Chlorocebus sabaeus Atlastin GTPase 2 (ATL2)

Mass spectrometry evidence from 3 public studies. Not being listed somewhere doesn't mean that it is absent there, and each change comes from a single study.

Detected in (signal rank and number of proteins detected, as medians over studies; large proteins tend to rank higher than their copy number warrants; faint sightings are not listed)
* Vero E6 cells (Chlorocebus sabaeus with Severe acute respiratory syndrome coronavirus 2) [no. 2400 of 5300 (2 studies, 2100 to 2700)]
* Vero E6 cells [no. 2900 of 6100 (1 study)]
* COS-7 cells [no. 3400 of 7900 (1 study)]